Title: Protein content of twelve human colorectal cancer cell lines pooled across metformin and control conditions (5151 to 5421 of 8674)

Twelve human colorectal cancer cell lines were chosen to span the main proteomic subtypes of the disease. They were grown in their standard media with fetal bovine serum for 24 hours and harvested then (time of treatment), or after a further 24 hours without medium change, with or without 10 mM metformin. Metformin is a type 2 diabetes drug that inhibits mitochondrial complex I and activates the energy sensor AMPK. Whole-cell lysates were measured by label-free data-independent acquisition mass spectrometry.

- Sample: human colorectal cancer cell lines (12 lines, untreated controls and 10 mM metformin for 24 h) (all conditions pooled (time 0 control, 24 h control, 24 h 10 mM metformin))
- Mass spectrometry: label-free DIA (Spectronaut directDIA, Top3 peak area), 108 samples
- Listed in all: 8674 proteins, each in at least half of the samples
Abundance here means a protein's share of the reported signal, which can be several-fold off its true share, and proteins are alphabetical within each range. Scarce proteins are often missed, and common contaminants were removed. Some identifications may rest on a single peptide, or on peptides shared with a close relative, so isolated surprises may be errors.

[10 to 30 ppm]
- ABAT
- ABCB8
- ADAM15
- ADAP1
- AJUBA
- ALG13
- ALPP
- ANAPC16
- ANAPC2
- ANAPC5
- ANKFY1
- AP3S2
- ARHGEF5
- ARID2
- ATAD2
- ATF7IP
- ATG101
- ATG9A
- AURKB
- B3GNT2
- BAG4
- BCAM
- BNIP2
- BOLA3
- C1GALT1
- CADM4
- CAMKK2
- CAMLG
- CAP2
- CAPN7
- CASP9
- CCNB2
- CCNDBP1
- CCNT1
- CDCA8
- CDK16
- CDKAL1
- CEBPZOS
- CELF2
- CEP85
- CHAF1B
- CHD1
- CHKA
- CHUK
- CLASP2
- CLCA4
- CLDN7
- CLEC3B
- CLRN3
- COG2
- CRABP2
- CTU1
- CUX1
- CYBA
- DCAF11
- DDX28
- DDX52
- DDX60
- DENND4C
- DHRS3
- DHX8
- DIAPH3
- DNAJC5
- DNM3
- DNTTIP1
- DPH3
- DYNC2H1
- ECE2
- EIF4EBP2
- ELOVL5
- ERAP2
- ERI3
- ETV6
- F8A1
- FAM3A
- FANCD2
- FAR1
- FBLN1
- FBXO7
- FDX2
- FGD4
- FRK
- FRYL
- FUT4
- GABPA
- GABPB1
- GALT
- GET1
- GK
- GNPTG
- GPC1
- GSTT1
- GTPBP3
- H1-3
- HEATR5B
- HNF1A
- HNF4A
- HOOK3
- HTT
- INO80C
- INTS8
- IQCC
- IQGAP3
- ITM2C
- KCTD9
- KDM3A
- KHDC4
- KIAA0319L
- KIF23
- KLK6
- LEF1
- LRRC8A
- MAOB
- MAPK8
- MBP
- MED16
- MED24
- MEN1
- MEP1A
- MET
- METTL17
- MGAM2
- MGMT
- MLST8
- MLXIP
- MORF4L1
- MPI
- MPP7
- MSL1
- MSRA
- MTARC2
- MTERF3
- MTR
- NAA30
- NAA40
- NABP2
- NADK
- NAV1
- NBR1
- NEMF
- NF1
- NFKB1
- NME6
- NPEPL1
- NRGN
- NSMCE1
- NUBPL
- NUDT14
- NUF2
- ORC5
- PADI1
- PARL
- PARP14
- PARVB
- PDPK1
- PET100
- PEX6
- PHYH
- PIGG
- PIP4P1
- PISD
- POGZ
- POLR1E
- POLR3G
- POMK
- PPP1R14B
- PRNP
- PTAR1
- RAB20
- RAB27B
- RABEP2
- RAD18
- RALBP1
- RAP2C
- RAPGEF2
- RASSF8
- RBCK1
- RBM34
- RBM6
- RELCH
- RERE
- RGS10
- RHOD
- RHOF
- RIGI
- RNF220
- RPL22L1
- RPS19BP1
- RPTOR
- RRM2B
- SAC3D1
- SAP130
- SDCBP2
- SDF2
- SECISBP2
- SENP1
- SERPINE1
- SF3B5
- SGF29
- SGSH
- SH3YL1
- SIRT6
- SLC25A40
- SLC25A46
- SLC35A2
- SLC38A10
- SLC39A1
- SLC41A3
- SMAD5
- SMARCD1
- SMG5
- SMYD3
- SNIP1
- SPG7
- SQLE
- SRA1
- STARD3NL
- STBD1
- STK25
- STK3
- SUMF1
- SUMO3
- TAF9
- TBC1D13
- TCEA3
- TCF12
- TCF20
- TDP2
- THEM4
- THOC7
- TIPIN
- TMEM101
- TMEM126B
- TMEM168
- TMEM184C
- TMEM201
- TMEM209
- TMEM50B
- TMPRSS4
- TMX4
- TNRC6C
- TP53BP2
- TPRN
- TRIM33
- TTC5
- TTI2
- TXN2
- UBL7
- UBXN6
- UQCC5
- USP3
- USP6NL
- UTP23
- VILL
- VMA12
- WASHC2A
- WDR13
- WDR26
- WDR45B
- WDR6
- XYLT1
- YOD1
- YTHDF1
- ZBTB7A
- ZC3H8
- ZDHHC3
- ZFP36L2
- ZHX2
- ZNF148
- ZNF609
- ZNHIT3